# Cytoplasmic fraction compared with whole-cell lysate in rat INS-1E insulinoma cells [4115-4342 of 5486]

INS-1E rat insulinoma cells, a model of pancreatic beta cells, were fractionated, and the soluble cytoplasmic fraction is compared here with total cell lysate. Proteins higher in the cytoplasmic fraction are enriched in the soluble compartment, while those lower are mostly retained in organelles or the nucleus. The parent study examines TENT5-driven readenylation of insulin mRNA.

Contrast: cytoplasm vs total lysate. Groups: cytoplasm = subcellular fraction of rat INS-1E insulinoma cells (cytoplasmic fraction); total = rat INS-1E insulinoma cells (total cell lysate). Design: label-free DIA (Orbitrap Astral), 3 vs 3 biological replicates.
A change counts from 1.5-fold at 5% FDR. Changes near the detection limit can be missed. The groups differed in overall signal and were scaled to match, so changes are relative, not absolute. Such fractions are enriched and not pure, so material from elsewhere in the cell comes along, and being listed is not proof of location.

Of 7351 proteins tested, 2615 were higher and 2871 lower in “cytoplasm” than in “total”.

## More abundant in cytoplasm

| gene name | description | fold | q |
| --- | --- | --- | --- |
| Kif13b | Kinesin family member 13B | 1.8× | 0.0003 |
| Chn2 | Beta-chimaerin | 1.8× | 0.004 |
| Tusc1 | Tumor suppressor candidate 1 | 1.8× | 0.0007 |
| Vps33b | Vacuolar protein sorting-associated protein 33B | 1.8× | 5e-05 |
| Crtc3 | CREB regulated transcription coactivator 3 | 1.8× | 8e-05 |
| Jmjd6 | Bifunctional arginine demethylase and lysyl-hydroxylase JMJD6 | 1.8× | 0.004 |
| Gpn3 | GPN-loop GTPase 3 | 1.8× | 0.0002 |
| Igbp1 | Immunoglobulin-binding protein 1 | 1.8× | 0.0002 |
| Tesc | Calcineurin B homologous protein 3 | 1.8× | 0.03 |
| Ppp2r5d | Serine/threonine-protein phosphatase 2A 56 kDa regulatory subunit | 1.8× | 2e-05 |
| Flcn | Folliculin | 1.8× | 0.0003 |
| Dcaf17 | DDB1 and CUL4 associated factor 17 | 1.8× | 0.0005 |
| Cct4 | T-complex protein 1 subunit delta | 1.8× | 0.0006 |
| Ranbp17 | RAN binding protein 17 | 1.8× | 0.0005 |
| Bcl2l2 | Bcl-2-like protein 2 | 1.8× | 0.005 |
| Eif6 | Eukaryotic translation initiation factor 6 | 1.8× | 0.0009 |
| Dtd1 | D-aminoacyl-tRNA deacylase | 1.8× | 0.0006 |
| Nr2c2ap | Nuclear receptor 2C2-associated protein | 1.8× | 0.0008 |
| Hspbp1 | Hsp70-binding protein 1 | 1.8× | 4e-05 |
| Kdm8 | JmjC domain-containing protein 5 | 1.8× | 0.0006 |
| Fhl1 | Four and a half LIM domains protein 1 | 1.8× | 0.0003 |
| Lrba | Lipopolysaccharide-responsive and beige-like anchor protein | 1.8× | 3e-05 |
| Znf672 | Zinc finger protein 672 | 1.8× | 0.0003 |
| Gps1 | COP9 signalosome complex subunit 1 | 1.8× | 3e-05 |
| Papola | Poly(A) polymerase | 1.8× | 2e-05 |
| Lypla1 | Acyl-protein thioesterase 1 | 1.8× | 8e-05 |
| Haus7 | HAUS augmin-like complex, subunit 7 | 1.8× | 0.007 |
| Dync1i1 | Dynein cytoplasmic 1 intermediate chain 1 | 1.8× | 0.001 |
| Mkln1 | Muskelin | 1.8× | 0.0002 |
| Atg5 | Autophagy protein 5 | 1.8× | 0.0003 |
| Psmd2 | 26S proteasome non-ATPase regulatory subunit 2 | 1.8× | 2e-05 |
| Rnf113a2 | Ring finger protein 113A2 | 1.8× | 0.0003 |
| Adprs | ADP-ribosylhydrolase ARH3 | 1.8× | 0.0001 |
| Stard4 | StAR-related lipid transfer protein 4 | 1.8× | 0.0002 |
| Myo1c | Unconventional myosin-Ic | 1.8× | 5e-05 |
| Ppp3cc | Serine/threonine-protein phosphatase | 1.8× | 0.0001 |
| Vwa5al1 | von Willebrand factor A domain-containing protein 5A | 1.8× | 4e-05 |
| Cep41 | Centrosomal protein of 41 kDa | 1.8× | 2e-05 |
| Itpkb | Inositol-trisphosphate 3-kinase B | 1.8× | 0.0002 |
| Haus3 | HAUS augmin-like complex, subunit 3 | 1.8× | 0.001 |
| Iqce | IQ motif containing E | 1.8× | 0.0001 |
| Psmd7 | Proteasome 26S subunit, non-ATPase 7 | 1.8× | 9e-05 |
| Mlxipl | MLX interacting protein-like | 1.8× | 0.0001 |
| Itpkc | Inositol-trisphosphate 3-kinase C | 1.8× | 0.0001 |
| Ppp2r1a | Protein phosphatase 2 scaffold subunit A alpha | 1.8× | 0.0001 |
| Irak4 | Interleukin-1 receptor-associated kinase 4 | 1.8× | 0.001 |
| Atp6v1g1 | V-type proton ATPase subunit G | 1.8× | 0.01 |
| Llgl1 | Lethal(2) giant larvae protein homolog 1 | 1.8× | 9e-05 |
| Eef1akmt1 | EEF1A lysine methyltransferase 1 | 1.8× | 0.01 |
| Eef1akmt4 | EEF1A lysine methyltransferase 4 | 1.8× | 0.02 |
| Nudt5 | ADP-sugar pyrophosphatase | 1.8× | 4e-05 |
| Strip2 | Striatin interacting protein 2 | 1.8× | 0.0001 |
| Gsk3b | Glycogen synthase kinase-3 beta | 1.8× | 4e-05 |
| Cpped1 | Serine/threonine-protein phosphatase CPPED1 | 1.8× | 0.004 |
| Snx10 | Sorting nexin 10 | 1.8× | 0.009 |
| Vwa5a | von Willebrand factor A domain-containing protein 5A | 1.8× | 5e-05 |
| Ppp1r14c | Protein phosphatase 1 regulatory subunit 14C | 1.8× | 0.007 |
| Acyp2 | Acylphosphatase-2 | 1.8× | 0.001 |
| Ecd | Ecdysoneless cell cycle regulator | 1.8× | 0.0001 |
| Cttn | Src substrate cortactin | 1.8× | 8e-05 |
| Babam1 | BRISC and BRCA1-A complex member 1 | 1.8× | 0.001 |
| Ube4b | Ubiquitin conjugation factor E4 | 1.8× | 7e-05 |
| Psma3 | Proteasome subunit alpha type-3 | 1.8× | 0.0003 |
| Kyat3 | Kynurenine--oxoglutarate transaminase 3 | 1.8× | 0.05 |
| Hdac8 | Histone deacetylase 8 | 1.8× | 0.0008 |
| Fblim1 | Filamin binding LIM protein 1 | 1.8× | 0.0001 |
| Cradd | CASP2 and RIPK1 domain containing adaptor with death domain | 1.8× | 0.001 |
| Asf1b | ASF1 anti-silencing function 1 homolog B (S. cerevisiae) | 1.8× | 0.02 |
| Cpne8 | Copine-8 | 1.8× | 0.001 |
| Sh2b2 | SH2B adapter protein 2 | 1.8× | 0.003 |
| Arhgef28 | Rho guanine nucleotide exchange factor 28 | 1.8× | 0.001 |
| Fnta | Protein farnesyltransferase/geranylgeranyltransferase type-1 subunit alpha | 1.8× | 9e-05 |
| Cep78 | Centrosomal protein of 78 kDa | 1.8× | 9e-05 |
| Klhdc3 | Kelch domain-containing protein 3 | 1.8× | 0.0002 |
| Bcl9l | BCL9 like | 1.8× | 0.007 |
| Dock4 | Dedicator of cytokinesis protein 4 | 1.8× | 4e-05 |
| Sh3gl3 | Endophilin-A3 | 1.8× | 0.001 |
| Pak3 | Serine/threonine-protein kinase PAK 3 | 1.8× | 0.0001 |
| Cacnb3 | Voltage-dependent L-type calcium channel subunit beta-3 | 1.8× | 0.0001 |
| Tbc1d13 | TBC1 domain family member 13 | 1.8× | 3e-05 |
| Ppp2r1b | Serine/threonine-protein phosphatase 2A 65 kDa regulatory subunit A beta isoform | 1.8× | 0.0003 |
| Wdfy3 | WD repeat and FYVE domain-containing protein 3 | 1.8× | 8e-05 |
| Kif5a | Kinesin family member 5A | 1.7× | 0.001 |
| Sec13 | Protein SEC13 homolog | 1.7× | 0.0002 |
| Psmd6 | 26S proteasome non-ATPase regulatory subunit 6 | 1.7× | 4e-05 |
| Eif2b2 | Translation initiation factor eIF2B subunit beta | 1.7× | 0.0003 |
| Dync2i2 | Cytoplasmic dynein 2 intermediate chain 2 | 1.7× | 0.001 |
| Dnaaf9 | Dynein axonemal assembly factor 9 | 1.7× | 0.0004 |
| Ahsa2 | Activator of HSP90 ATPase homolog 2 | 1.7× | 6e-05 |
| Mtm1 | Myotubularin | 1.7× | 0.0001 |
| Prkn | E3 ubiquitin-protein ligase parkin | 1.7× | 0.001 |
| Rcan1 | Calcipressin-1 | 1.7× | 0.004 |
| Capn15 | Calpain-15 | 1.7× | 0.0008 |
| Cstf2t | Cleavage stimulation factor subunit 2, tau variant | 1.7× | 0.001 |
| Casp2 | Caspase-2 | 1.7× | 4e-05 |
| Surf2 | Surfeit 2 | 1.7× | 6e-05 |
| Ipo13 | Importin-13 | 1.7× | 0.0008 |
| Capn2 | Calpain-2 catalytic subunit | 1.7× | 3e-05 |
| Tprkb | EKC/KEOPS complex subunit TPRKB | 1.7× | 0.0001 |
| Ehd3 | EH domain-containing protein 3 | 1.7× | 0.0002 |
| Brk1 | Protein BRICK1 | 1.7× | 0.04 |
| Dcaf11 | DDB1- and CUL4-associated factor 11 | 1.7× | 0.0009 |
| Nudt1 | Oxidized purine nucleoside triphosphate hydrolase | 1.7× | 0.005 |
| Vps9d1 | VPS9 domain containing 1 | 1.7× | 0.004 |
| Magi3 | Membrane-associated guanylate kinase, WW and PDZ domain-containing protein 3 | 1.7× | 0.0001 |
| Nmrk1 | Nicotinamide riboside kinase 1 | 1.7× | 0.02 |
| Cnn3 | Calponin-3 | 1.7× | 3e-05 |
| Sh3glb1 | Endophilin-B1 | 1.7× | 8e-05 |
| Ciao3 | Cytosolic iron-sulfur assembly component 3 | 1.7× | 4e-05 |
| Rnf7 | cullin-RING-type E3 NEDD8 transferase | 1.7× | 0.006 |
| Dok1 | Docking protein 1 | 1.7× | 0.001 |
| Tnik | non-specific serine/threonine protein kinase | 1.7× | 4e-05 |
| Rac3 | Rac family small GTPase 3 | 1.7× | 0.003 |
| Haus8 | HAUS augmin-like complex subunit 8 | 1.7× | 0.0005 |

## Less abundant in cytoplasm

| gene | protein | fold | q |
| --- | --- | --- | --- |
| Rrp12 | Ribosomal RNA processing 12 | 2.6× | 9e-06 |
| Zfp281 | Zinc finger protein 281 | 2.6× | 5e-05 |
| Rps5 | Small ribosomal subunit protein uS7 | 2.6× | 7e-05 |
| Rsl24d1 | Probable ribosome biogenesis protein RLP24 | 2.6× | 0.004 |
| Tesk1 | Dual specificity testis-specific protein kinase 1 | 2.6× | 0.001 |
| Hmbox1 | Homeobox containing 1 | 2.6× | 0.001 |
| Polr2f | DNA-directed RNA polymerases I, II, and III subunit RPABC2 | 2.6× | 0.0003 |
| Rab9a | Ras-related protein Rab-9A | 2.6× | 8e-05 |
| Tdrd3 | Tudor domain-containing protein 3 | 2.6× | 1e-05 |
| Cdca5 | Cell division cycle associated 5 | 2.6× | 6e-05 |
| Ccnt2 | Cyclin T2 | 2.6× | 0.008 |
| Hcfc1 | Host cell factor 1 | 2.6× | 5e-06 |
| Wdr89 | WD repeat-containing protein 89 | 2.5× | 0.0001 |
| Zscan12 | Large ribosomal subunit protein eL8 | 2.5× | 1e-05 |
| AABR07046707.1 | Double-stranded RNA-binding protein Staufen homolog 2 | 2.5× | 3e-05 |
| Pknox1 | PBX/knotted 1 homeobox 1 | 2.5× | 0.002 |
| Mtcl2 | Microtubule crosslinking factor 2 | 2.5× | 1e-05 |
| Rpl6 | Large ribosomal subunit protein eL6 | 2.5× | 7e-06 |
| Peg3 | Paternally-expressed gene 3 protein | 2.5× | 6e-06 |
| Cnot11 | CCR4-NOT transcription complex subunit 11 | 2.5× | 5e-05 |
| Rpl5 | Large ribosomal subunit protein uL18 | 2.5× | 3e-05 |
| Larp4 | La ribonucleoprotein 4 | 2.5× | 1e-05 |
| Terf1 | Telomeric repeat-binding factor | 2.5× | 4e-05 |
| Mideas | Mitotic deacetylase associated SANT domain protein | 2.5× | 0.02 |
| Vps39 | VPS39 subunit of HOPS complex | 2.5× | 1e-05 |
| Rpl36a | Large ribosomal subunit protein eL42 | 2.5× | 5e-06 |
| Foxp4 | Forkhead box P4 | 2.5× | 7e-05 |
| Tshz1 | Teashirt zinc finger homeobox 1 | 2.5× | 0.0006 |
| Rab4b | Ras-related protein Rab-4B | 2.5× | 1e-05 |
| Etv6 | ETS variant transcription factor 6 | 2.5× | 0.0001 |
| Phf23 | PHD finger protein 23 | 2.5× | 0.0001 |
| Camk2d | calcium/calmodulin-dependent protein kinase | 2.5× | 8e-05 |
| Tjp1 | Tight junction protein ZO-1 | 2.5× | 0.0001 |
| G3bp2 | G3BP stress granule assembly factor 2 | 2.5× | 7e-05 |
| Zfyve1 | Zinc finger FYVE domain-containing protein 1 | 2.5× | 0.0001 |
| Scai | Protein SCAI | 2.5× | 0.0005 |
| Cnbp | CCHC-type zinc finger nucleic acid binding protein | 2.5× | 0.0005 |
| Unc5c | Netrin receptor UNC5C | 2.5× | 0.003 |
| Snrpd3 | Small nuclear ribonucleoprotein Sm D3 | 2.5× | 4e-05 |
| Gpbp1l2 | GC-rich promoter binding protein 1-like 2 | 2.5× | 0.0002 |
| Rab27b | Ras-related protein Rab-27B | 2.5× | 2e-05 |
| Ezh1 | [histone H3]-lysine(27) N-trimethyltransferase | 2.5× | 0.0004 |
| Cnot6l | poly(A)-specific ribonuclease | 2.5× | 4e-05 |
| Ppil2 | Peptidylprolyl isomerase like 2 | 2.5× | 0.0001 |
| Vps18 | Vacuolar protein sorting-associated protein 18 homolog | 2.5× | 9e-06 |
| Rpp30 | Ribonuclease P/MRP subunit p30 | 2.5× | 1e-05 |
| Rab6a | Ras-related protein Rab-6A | 2.5× | 5e-05 |
| Pla2g6 | 85/88 kDa calcium-independent phospholipase A2 | 2.5× | 9e-05 |
| Zhx1 | Zinc fingers and homeoboxes protein 1 | 2.5× | 0.0004 |
| Gemin2 | Gem-associated protein 2 | 2.5× | 0.003 |
| Dock8 | Dedicator of cytokinesis 8 | 2.5× | 2e-05 |
| Smarcad1 | SWI/SNF-related matrix-associated actin-dependent regulator of chromatin subfamily A containing DEAD/H box 1 | 2.5× | 6e-06 |
| Armcx2 | Armadillo repeat containing, X-linked 2 | 2.5× | 1e-05 |
| Rfx2 | DNA-binding protein RFX2 | 2.4× | 0.0006 |
| Dcp2 | Decapping mRNA 2 | 2.4× | 0.0002 |
| Rbm11 | RNA binding motif protein 11 | 2.4× | 0.003 |
| Nelfcd | Negative elongation factor complex member C/D | 2.4× | 1e-05 |
| Rps11 | Small ribosomal subunit protein uS17 | 2.4× | 0.0002 |
| Leng1 | Leukocyte receptor cluster member 1 | 2.4× | 0.0003 |
| Pop5 | Ribonuclease P/MRP protein subunit POP5 | 2.4× | 2e-05 |
| Ldaf1 | Lipid droplet assembly factor 1 | 2.4× | 0.0003 |
| Prune2 | Protein prune homolog 2 | 2.4× | 0.01 |
| Ccdc66 | Coiled-coil domain containing 66 | 2.4× | 0.0007 |
| Rpl19 | Large ribosomal subunit protein eL19 | 2.4× | 0.0001 |
| Stx5 | Syntaxin-5 | 2.4× | 6e-06 |
| Akap11 | A-kinase anchoring protein 11 | 2.4× | 0.0003 |
| Lratd2 | LRAT domain containing 2 | 2.4× | 0.0006 |
| Cnot3 | CCR4-NOT transcription complex, subunit 3 | 2.4× | 2e-05 |
| ENSRNOG00000065506 | Uncharacterized protein | 2.4× | 0.007 |
| Irgm2 | Immunity-related GTPase family M member 2 | 2.4× | 5e-05 |
| Stx17 | Syntaxin-17 | 2.4× | 2e-05 |
| Kmt2c | [histone H3]-lysine(4) N-methyltransferase | 2.4× | 0.0005 |
| Zfp618 | Zinc finger protein 618 | 2.4× | 0.0009 |
| Mynn | Myoneurin | 2.4× | 0.0008 |
| Rpl10a | Large ribosomal subunit protein uL1 | 2.4× | 0.0002 |
| Tcea2 | Transcription elongation factor A protein 2 | 2.4× | 0.0008 |
| Zfp444 | Zinc finger protein 444 | 2.4× | 0.004 |
| Pak6 | non-specific serine/threonine protein kinase | 2.4× | 0.0002 |
| Fam177a1 | Family with sequence similarity 177, member A1 | 2.4× | 0.004 |
| LOC102546572 | Zinc finger protein 709-like | 2.4× | 4e-05 |
| Pes1 | Pescadillo homolog | 2.4× | 3e-05 |
| Fbxo38 | F-box protein 38 | 2.4× | 1e-05 |
| Rpl7 | Large ribosomal subunit protein uL30 | 2.4× | 8e-06 |
| Phldb2 | Pleckstrin homology-like domain, family B, member 2 | 2.4× | 7e-06 |
| C2cd4b | C2 calcium-dependent domain containing 4B | 2.4× | 0.0008 |
| Bub3 | BUB3 mitotic checkpoint protein | 2.4× | 2e-05 |
| Med7 | Mediator of RNA polymerase II transcription subunit 7 | 2.4× | 0.004 |
| Nelfe | Negative elongation factor E | 2.4× | 9e-06 |
| Ctbp2 | C-terminal-binding protein 2 | 2.4× | 2e-05 |
| Lgals8 | Galectin | 2.4× | 0.0005 |
| Psrc1 | Proline/serine-rich coiled-coil protein 1 | 2.4× | 0.0004 |
| LOC134480579 | Large ribosomal subunit protein eL21 | 2.4× | 0.0002 |
| LOC134483817 | 60S ribosomal protein L7a | 2.4× | 0.0006 |
| Taok2 | non-specific serine/threonine protein kinase | 2.4× | 4e-05 |
| Lin7a | Protein lin-7 homolog A | 2.4× | 0.0001 |
| Exosc2 | Exosome complex component RRP4 | 2.4× | 0.0003 |
| Mgll | Monoglyceride lipase | 2.4× | 0.01 |
| Camk2b | calcium/calmodulin-dependent protein kinase | 2.4× | 3e-05 |
| Tp53bp1 | TP53-binding protein 1 | 2.4× | 7e-05 |
| Gapdh-ps17 | glyceraldehyde-3-phosphate dehydrogenase (phosphorylating) | 2.4× | 0.01 |
| Gls2 | Glutaminase liver isoform, mitochondrial | 2.4× | 0.003 |
| Rps17 | Small ribosomal subunit protein eS17 | 2.4× | 0.0004 |
| Tmem138 | Transmembrane protein 138 | 2.4× | 0.002 |
| Larp7 | La-related protein 7 | 2.4× | 1e-05 |
| Tpgs1 | Tubulin polyglutamylase complex subunit 1 | 2.4× | 0.0002 |
| Lima1 | LIM domain and actin-binding protein 1 | 2.4× | 4e-05 |
| Zfp787 | Zinc finger protein 787 | 2.4× | 0.0001 |
| Tbrg1 | Transforming growth factor beta regulator 1 | 2.4× | 5e-05 |
| Kif4a | Kinesin family member 4A | 2.4× | 3e-05 |
| Vps33a | Vacuolar protein sorting-associated protein 33A | 2.3× | 1e-05 |
| Sipa1l1 | Signal-induced proliferation-associated 1 like 1 | 2.3× | 0.003 |
| Wbp11 | WW domain-binding protein 11 | 2.3× | 0.0001 |
| Zmym3 | Zinc finger MYM-type containing 3 | 2.3× | 0.0002 |
| Rpl22 | Large ribosomal subunit protein eL22 | 2.3× | 0.0001 |